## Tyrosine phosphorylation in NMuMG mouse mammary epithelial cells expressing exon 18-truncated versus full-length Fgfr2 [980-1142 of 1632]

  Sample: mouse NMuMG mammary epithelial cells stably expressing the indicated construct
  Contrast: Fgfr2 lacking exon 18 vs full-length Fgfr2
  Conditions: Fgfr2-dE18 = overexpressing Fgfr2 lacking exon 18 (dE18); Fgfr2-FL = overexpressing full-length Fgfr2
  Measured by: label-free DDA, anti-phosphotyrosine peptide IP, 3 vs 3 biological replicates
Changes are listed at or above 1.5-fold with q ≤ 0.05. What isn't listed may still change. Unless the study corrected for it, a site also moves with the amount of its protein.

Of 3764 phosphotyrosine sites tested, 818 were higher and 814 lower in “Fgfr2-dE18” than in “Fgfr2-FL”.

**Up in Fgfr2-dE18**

| Gene | Residue | Accession | Protein name | Fold change | Replicates agreeing | q |
| --- | --- | --- | --- | --- | --- | --- |
| Litaf | Y158 | Q9JLJ0 | Lipopolysaccharide-induced tumor necrosis factor-alpha factor homolog | 2.2x | 3/3 | 0.01 |
| Plcb3 | Y1031 | P51432 | 1-phosphatidylinositol 4,5-bisphosphate phosphodiesterase beta-3 | 2.2x | 3/3 | 0.02 |
| Slc38a2 | Y20 | Q8CFE6 | Sodium-coupled neutral amino acid symporter 2 | 2.2x | 3/3 | 0.02 |
| Nedd4 | Y422 | P46935 | E3 ubiquitin-protein ligase NEDD4 | 2.2x | 2/2 | 0.007 |
| Plin3 | Y39 | Q9DBG5 | Perilipin-3 | 2.2x | 3/3 | 0.01 |
| Ostf1 | Y152 | Q62422 | Osteoclast-stimulating factor 1 | 2.2x | 3/3 | 0.02 |
| Mapkbp1 | Y625 | Q6NS57 | Mitogen-activated protein kinase-binding protein 1 | 2.2x | 3/3 | 0.04 |
| Myo9b | Y22 | Q9QY06 | Unconventional myosin-IXb | 2.2x | 2/2 | 0.03 |
| Pcnx1 | Y583 | Q9QYC1 | Pecanex-like protein 1 | 2.2x | 3/3 | 0.02 |
| Aacs | Y524 | Q9D2R0 | Acetoacetyl-CoA synthetase | 2.2x | 3/3 | 0.005 |
| Psmb4 | Y102 | P99026 | Proteasome subunit beta type-4 | 2.2x | 3/3 | 0.006 |
| Myh9 | Y9 | Q8VDD5 | Myosin-9 | 2.2x | 3/3 | 0.04 |
| Pabpc1 | Y194 | P29341 | Polyadenylate-binding protein 1 | 2.2x | 2/2 | 0.04 |
| Vps50 | Y597 | Q8CI71 | Syndetin | 2.2x | 3/3 | 0.007 |
| Trip12 | Y844 | G5E870 | E3 ubiquitin-protein ligase TRIP12 | 2.2x | 3/3 | 0.01 |
| Ptpn14 | Y735 | Q62130 | Tyrosine-protein phosphatase non-receptor type 14 | 2.2x | 3/3 | 0.01 |
| Mtmr10 | Y704 | Q7TPM9 | Myotubularin-related protein 10 | 2.2x | 3/3 | 0.008 |
| Pard6b | Y101 | Q9JK83 | Partitioning defective 6 homolog beta | 2.2x | 3/3 | 0.005 |
| Eif4a1 | Y250 | P60843 | Eukaryotic initiation factor 4A-I | 2.2x | 3/3 | 0.01 |
| Cars1 | Y352 | Q9ER72 | Cysteine--tRNA ligase, cytoplasmic | 2.2x | 3/3 | 0.04 |
| Specc1 | Y871 | Q5SXY1 | Cytospin-B | 2.2x | 2/2 | 0.02 |
| Map1b | Y1331 | P14873 | Microtubule-associated protein 1B | 2.2x | 2/2 | 0.03 |
| Fubp1 | Y54 | Q91WJ8 | Far upstream element-binding protein 1 | 2.2x | 2/2 | 0.02 |
| Fmnl3 | Y203 | Q6ZPF4 | Formin-like protein 3 | 2.2x | 3/3 | 0.005 |
| Rbbp7 | Y20 | Q60973 | Histone-binding protein RBBP7 | 2.2x | 3/3 | 0.007 |
| Pals1 | Y528 | Q9JLB2 | Protein PALS1 | 2.2x | 3/3 | 0.03 |
| Otud7b | Y776 | B2RUR8 | OTU domain-containing protein 7B | 2.2x | 3/3 | 0.01 |
| Efnb2 | Y334 | P52800 | Ephrin-B2 | 2.2x | 3/3 | 0.05 |
| Map1b | Y1934 | P14873 | Microtubule-associated protein 1B | 2.2x | 2/2 | 0.02 |
| Psma6 | Y159 | Q9QUM9 | Proteasome subunit alpha type-6 | 2.2x | 3/3 | 0.02 |
| Usp9x | Y1815 | P70398 | Ubiquitin carboxyl-terminal hydrolase 9X | 2.2x | 3/3 | 0.02 |
| Stpg4 | Y116 | Q9DAG5 | Protein STPG4 | 2.2x | 2/2 | 0.03 |
| Nlgn4l | Y873 | B0F2B4 | Neuroligin 4-like | 2.2x | 2/2 | 0.02 |
| Ivns1abp | Y474 | Q920Q8 | Influenza virus NS1A-binding protein homolog | 2.2x | 3/3 | 0.004 |
| Cttn | Y178 | Q60598 | Src substrate cortactin | 2.2x | 3/3 | 0.01 |
| Eva1c | Y400 | P58659 | Protein eva-1 homolog C | 2.2x | 3/3 | 0.03 |
| Niban2 | Y397 | Q8R1F1 | Protein Niban 2 | 2.1x | 3/3 | 0.01 |
| Cttnbp2nl | Y532 | Q99LJ0 | CTTNBP2 N-terminal-like protein | 2.1x | 3/3 | 0.01 |
| FAM120A | Y416 | Q6A0A9 | Constitutive coactivator of PPAR-gamma-like protein 1 | 2.1x | 2/2 | 0.02 |
| Gapdh | Y316 | P16858 | Glyceraldehyde-3-phosphate dehydrogenase | 2.1x | 3/3 | 0.01 |
| Coro1c | Y301 | Q9WUM4 | Coronin-1C | 2.1x | 3/3 | 0.04 |
| Rasa3 | Y822 | Q60790 | Ras GTPase-activating protein 3 | 2.1x | 3/3 | 0.02 |
| Ptpn6 | Y536 | P29351 | Tyrosine-protein phosphatase non-receptor type 6 | 2.1x | 3/3 | 0.01 |
| Usp14 | Y416 | Q9JMA1 | Ubiquitin carboxyl-terminal hydrolase 14 | 2.1x | 3/3 | 0.05 |
| Cttn | Y541 | Q60598 | Src substrate cortactin | 2.1x | 3/3 | 0.03 |
| Plec | Y4622 | Q9QXS1 | Plectin | 2.1x | 2/2 | 0.02 |
| Rab11fip5 | Y344 | Q8R361 | Rab11 family-interacting protein 5 | 2.1x | 3/3 | 0.04 |
| Sh3pxd2a | Y271 | O89032 | SH3 and PX domain-containing protein 2A | 2.1x | 2/2 | 0.009 |
| Smap2 | Y96 | Q7TN29 | Stromal membrane-associated protein 2 | 2.1x | 3/3 | 0.02 |
| Atp6v1c1 | Y367 | Q9Z1G3 | V-type proton ATPase subunit C 1 | 2.1x | 3/3 | 0.01 |
| Ralgapa2 | Y485 | A3KGS3 | Ral GTPase-activating protein subunit alpha-2 | 2.1x | 2/2 | 0.01 |
| Septin9 | Y234 | Q80UG5 | Septin-9 | 2.1x | 3/3 | 0.02 |
| Dld | Y97 | O08749 | Dihydrolipoyl dehydrogenase, mitochondrial | 2.1x | 2/2 | 0.008 |
| Ppp1r14b | Y29 | Q62084 | Protein phosphatase 1 regulatory subunit 14B | 2.1x | 3/3 | 0.005 |
| Slc1a4 | Y10 | O35874 | Neutral amino acid transporter A | 2.1x | 3/3 | 0.02 |
| Stard3 | Y273 | Q61542 | StAR-related lipid transfer protein 3 | 2.1x | 3/3 | 0.007 |
| Epb41l2 | Y606 | O70318 | Band 4.1-like protein 2 | 2.1x | 3/3 | 0.03 |
| Add1 | Y24 | Q9QYC0 | Alpha-adducin | 2.1x | 3/3 | 0.02 |
| Pbdc1 | Y117 | Q9D0B6 | Protein PBDC1 | 2.1x | 2/2 | 0.03 |
| Prrg4 | Y161 | Q8BGN6 | Transmembrane gamma-carboxyglutamic acid protein 4 | 2.1x | 3/3 | 0.003 |
| Slc9a1 | Y687 | Q61165 | Sodium/hydrogen exchanger 1 | 2.1x | 3/3 | 0.02 |
| Mertk | Y744 | Q60805 | Tyrosine-protein kinase Mer | 2.1x | 3/3 | 0.03 |
| Add1 | Y550 | Q9QYC0 | Alpha-adducin | 2.1x | 3/3 | 0.02 |
| Vps11 | Y737 | Q91W86 | Vacuolar protein sorting-associated protein 11 homolog | 2.1x | 3/3 | 0.01 |
| Tns2 | Y626 | Q8CGB6 | Tensin-2 | 2.1x | 2/2 | 0.04 |
| Nectin3 | Y486 | Q9JLB9 | Nectin-3 | 2.1x | 3/3 | 0.005 |
| Cdc42bpb | Y954 | Q7TT50 | Serine/threonine-protein kinase MRCK beta | 2.1x | 3/3 | 0.02 |
| Lars1 | Y639 | Q8BMJ2 | Leucine--tRNA ligase, cytoplasmic | 2.1x | 3/3 | 0.05 |
| Smad2 | Y165 | Q62432 | Mothers against decapentaplegic homolog 2 | 2.1x | 2/2 | 0.009 |
| Ube2f | Y75 | Q9CY34 | NEDD8-conjugating enzyme UBE2F | 2.1x | 2/2 | 0.01 |
| Znf330 | Y249 | Q922H9 | Zinc finger protein 330 | 2.1x | 3/3 | 0.007 |
| Pnpo | Y157 | Q91XF0 | Pyridoxine-5'-phosphate oxidase | 2.1x | 2/2 | 0.03 |
| Spred2 | Y261 | Q924S7 | Sprouty-related, EVH1 domain-containing protein 2 | 2.1x | 2/2 | 0.01 |
| Ddx6 | Y473 | P54823 | Probable ATP-dependent RNA helicase DDX6 | 2.1x | 3/3 | 0.01 |
| Igf1r | Y1352 | Q60751 | Insulin-like growth factor 1 receptor | 2.1x | 3/3 | 0.009 |
| Triobp | Y1594 | Q99KW3 | TRIO and F-actin-binding protein | 2.1x | 3/3 | 0.03 |
| Ppp1r12a | Y910 | Q9DBR7 | Protein phosphatase 1 regulatory subunit 12A | 2.1x | 2/2 | 0.01 |
| Pcna | Y211 | P17918 | Proliferating cell nuclear antigen | 2.1x | 3/3 | 0.01 |
| Slc20a2 | Y377 | Q80UP8 | Sodium-dependent phosphate transporter 2 | 2.1x | 3/3 | 0.04 |
| Fkbp5 | Y54 | Q64378 | Peptidyl-prolyl cis-trans isomerase FKBP5 | 2.1x | 2/2 | 0.03 |
| Smurf1 | Y251 | Q9CUN6 | E3 ubiquitin-protein ligase SMURF1 | 2.1x | 3/3 | 0.02 |
| Clint1 | Y122 | Q99KN9 | Clathrin interactor 1 | 2.1x | 3/3 | 0.006 |

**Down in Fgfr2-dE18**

| Gene | Site | Accession | Name | Fold change | Replicates agreeing | q |
| --- | --- | --- | --- | --- | --- | --- |
| Prpf18 | Y41 | Q8BM39 | Pre-mRNA-splicing factor 18 | 2.3x | 2/2 | 0.009 |
| Efnb2 | Y307 | P52800 | Ephrin-B2 | 2.3x | 3/3 | 0.007 |
| Ist1 | Y43 | Q9CX00 | IST1 homolog | 2.3x | 3/3 | 0.008 |
| Dennd4c | Y1312 | A6H8H2 | DENN domain-containing protein 4C | 2.3x | 3/3 | 0.003 |
| Cd2ap | Y409 | Q9JLQ0 | CD2-associated protein | 2.3x | 3/3 | 0.005 |
| Egfr | Y1092 | Q01279 | Epidermal growth factor receptor | 2.3x | 2/2 | 0.01 |
| Flna | Y731 | Q8BTM8 | Filamin-A | 2.3x | 2/2 | 0.02 |
| Hgs | Y132 | Q99LI8 | Hepatocyte growth factor-regulated tyrosine kinase substrate | 2.3x | 3/3 | 0.005 |
| Cux1 | Y594 | P70403 | Protein CASP | 2.3x | 2/2 | 0.04 |
| Tjp1 | Y1039 | P39447 | Tight junction protein 1 | 2.3x | 2/2 | 0.02 |
| Ran | Y147 | P62827 | GTP-binding nuclear protein Ran | 2.3x | 3/3 | 0.006 |
| Fer | Y715 | P70451 | Tyrosine-protein kinase Fer | 2.3x | 3/3 | 0.005 |
| Lyn | Y306 | P25911 | Tyrosine-protein kinase Lyn | 2.3x | 3/3 | 0.005 |
| Tns2 | Y770 | Q8CGB6 | Tensin-2 | 2.3x | 2/2 | 0.007 |
| Hgs | Y286 | Q99LI8 | Hepatocyte growth factor-regulated tyrosine kinase substrate | 2.3x | 3/3 | 0.02 |
| Nbr1 | Y115 | P97432 | Next to BRCA1 gene 1 protein | 2.3x | 3/3 | 0.005 |
| Ptpn11 | Y279 | P35235 | Tyrosine-protein phosphatase non-receptor type 11 | 2.3x | 3/3 | 0.007 |
| Hipk2 | Y361 | Q9QZR5 | Homeodomain-interacting protein kinase 2 | 2.3x | 3/3 | 0.007 |
| Shroom1 | Y62 | Q5SX79 | Protein Shroom1 | 2.3x | 3/3 | 0.04 |
| Anxa8 | Y31 | O35640 | Annexin A8 | 2.3x | 3/3 | 0.005 |
| Inpp5b | Y341 | Q8K337 | Type II inositol 1,4,5-trisphosphate 5-phosphatase | 2.3x | 3/3 | 0.03 |
| Dlgap5 | Y159 | Q8K4R9 | Disks large-associated protein 5 | 2.3x | 2/2 | 0.02 |
| Rab14 | Y6 | Q91V41 | Ras-related protein Rab-14 | 2.3x | 2/2 | 0.008 |
| Pik3r2 | Y443 | O08908 | Phosphatidylinositol 3-kinase regulatory subunit beta | 2.3x | 2/2 | 0.007 |
| Yipf5 | Y44 | Q9EQQ2 | Protein YIPF5 | 2.3x | 3/3 | 0.009 |
| Lats2 | Y558 | Q7TSJ6 | Serine/threonine-protein kinase LATS2 | 2.3x | 2/2 | 0.01 |
| Tjp1 | Y1353 | P39447 | Tight junction protein 1 | 2.3x | 3/3 | 0.004 |
| Pard3 | Y719 | Q99NH2 | Partitioning defective 3 homolog | 2.3x | 3/3 | 0.04 |
| Tbc1d22a | Y276 | Q8R5A6 | TBC1 domain family member 22A | 2.3x | 2/2 | 0.008 |
| Tcea1 | Y126 | P10711 | Transcription elongation factor A protein 1 | 2.2x | 2/2 | 0.008 |
| Ptk2 | Y925 | P34152 | Focal adhesion kinase 1 | 2.2x | 3/3 | 0.007 |
| Flt1 | Y1213 | P35969 | Vascular endothelial growth factor receptor 1 | 2.2x | 2/2 | 0.01 |
| Ap1g1 | Y566 | P22892 | AP-1 complex subunit gamma-1 | 2.2x | 2/2 | 0.005 |
| Skt | Y1350 | A2AQ25 | Sickle tail protein | 2.2x | 2/2 | 0.01 |
| Tdrd3 | Y283 | Q91W18 | Tudor domain-containing protein 3 | 2.2x | 2/2 | 0.03 |
| Scap | Y1057 | Q6GQT6 | Sterol regulatory element-binding protein cleavage-activating protein | 2.2x | 2/2 | 0.02 |
| Abi2 | Y207 | P62484 | Abl interactor 2 | 2.2x | 2/2 | 0.05 |
| Vps8 | Y1256 | Q0P5W1 | Vacuolar protein sorting-associated protein 8 homolog | 2.2x | 3/3 | 0.02 |
| Usp53 | Y804 | P15975 | Ubiquitin carboxyl-terminal hydrolase 53 | 2.2x | 2/2 | 0.03 |
| Rbmx | Y255 | Q9WV02 | RNA-binding motif protein, X chromosome | 2.2x | 2/2 | 0.03 |
| Ptpn11 | Y66 | P35235 | Tyrosine-protein phosphatase non-receptor type 11 | 2.2x | 2/2 | 0.008 |
| Pik3r1 | Y452 | P26450 | Phosphatidylinositol 3-kinase regulatory subunit alpha | 2.2x | 3/3 | 0.01 |
| Gtf3c5 | Y347 | Q8R2T8 | General transcription factor 3C polypeptide 5 | 2.2x | 2/2 | 0.01 |
| Cct4 | Y24 | P80315 | T-complex protein 1 subunit delta | 2.2x | 3/3 | 0.01 |
| Optn | Y537 | Q8K3K8 | Optineurin | 2.2x | 2/2 | 0.01 |
| Gosr1 | Y37 | O88630 | Golgi SNAP receptor complex member 1 | 2.2x | 2/2 | 0.02 |
| Klrg2 | Y59 | Q3UM83 | Killer cell lectin-like receptor subfamily G member 2 | 2.2x | 2/2 | 0.02 |
| Slc35e1 | Y382 | Q8CD26 | Solute carrier family 35 member E1 | 2.2x | 3/3 | 0.03 |
| Ifih1 | Y830 | Q8R5F7 | Interferon-induced helicase C domain-containing protein 1 | 2.2x | 3/3 | 0.03 |
| Myof | Y1124 | Q69ZN7 | Myoferlin | 2.2x | 3/3 | 0.004 |
| Elp3 | Y329 | Q9CZX0 | Elongator complex protein 3 | 2.2x | 3/3 | 0.01 |
| Eef1a1 | Y141 | P10126 | Elongation factor 1-alpha 1 | 2.2x | 3/3 | 0.01 |
| Kiaa0319l | Y967 | Q8K135 | Dyslexia-associated protein KIAA0319-like protein | 2.2x | 2/2 | 0.02 |
| Scfd1 | Y314 | Q8BRF7 | Sec1 family domain-containing protein 1 | 2.2x | 3/3 | 0.008 |
| Ctxn1 | Y79 | Q8K129 | Cortexin-1 | 2.2x | 3/3 | 0.01 |
| Tjap1 | Y311 | Q9DCD5 | Tight junction-associated protein 1 | 2.2x | 2/2 | 0.03 |
| Lasp1 | Y57 | Q61792 | LIM and SH3 domain protein 1 | 2.2x | 3/3 | 0.02 |
| Pick1 | Y238 | Q62083 | PRKCA-binding protein | 2.2x | 3/3 | 0.01 |
| Casp8 | Y237 | O89110 | Caspase-8 | 2.1x | 3/3 | 0.03 |
| Stip1 | Y296 | Q60864 | Stress-induced-phosphoprotein 1 | 2.1x | 3/3 | 0.02 |
| Tpm1 | Y162 | P58771 | Tropomyosin alpha-1 chain | 2.1x | 3/3 | 0.04 |
| Acsl5 | Y69 | Q8JZR0 | Long-chain-fatty-acid--CoA ligase 5 | 2.1x | 2/2 | 0.03 |
| Flnb | Y2008 | Q80X90 | Filamin-B | 2.1x | 2/2 | 0.01 |
| Gosr1 | Y8 | O88630 | Golgi SNAP receptor complex member 1 | 2.1x | 2/2 | 0.02 |
| Pxn | Y522 | Q8VI36 | Paxillin | 2.1x | 2/2 | 0.03 |
| Cux1 | Y362 | P70403 | Protein CASP | 2.1x | 3/3 | 0.02 |
| Frmd4a | Y843 | Q8BIE6 | FERM domain-containing protein 4A | 2.1x | 2/2 | 0.01 |
| Rab2b | Y3 | P59279 | Ras-related protein Rab-2B | 2.1x | 3/3 | 0.005 |
| Myof | Y460 | Q69ZN7 | Myoferlin | 2.1x | 3/3 | 0.02 |
| Scyl3 | Y484 | Q9DBQ7 | Protein-associating with the carboxyl-terminal domain of ezrin | 2.1x | 3/3 | 0.005 |
| Myof | Y1445 | Q69ZN7 | Myoferlin | 2.1x | 2/2 | 0.009 |
| Sipa1l3 | Y1163 | G3X9J0 | Signal-induced proliferation-associated 1-like protein 3 | 2.1x | 3/3 | 0.03 |
| Skt | Y397 | A2AQ25 | Sickle tail protein | 2.1x | 3/3 | 0.007 |
| Myof | Y1040 | Q69ZN7 | Myoferlin | 2.1x | 3/3 | 0.03 |
| Pak3 | Y152 | Q61036 | Serine/threonine-protein kinase PAK 3 | 2.1x | 2/2 | 0.03 |
| Vps13b | Y412 | Q80TY5 | Intermembrane lipid transfer protein VPS13B | 2.1x | 3/3 | 0.004 |
| Usp8 | Y804 | Q80U87 | Ubiquitin carboxyl-terminal hydrolase 8 | 2.1x | 3/3 | 0.005 |
| Cux1 | Y575 | P70403 | Protein CASP | 2.1x | 2/2 | 0.04 |
| Zdhhc17 | Y70 | Q80TN5 | Palmitoyltransferase ZDHHC17 | 2.1x | 2/2 | 0.01 |
| Caskin2 | Y253 | Q8VHK1 | Caskin-2 | 2.1x | 3/3 | 0.008 |
| Shb | Y8 | Q6PD21 | SH2 domain-containing adapter protein B | 2.1x | 3/3 | 0.005 |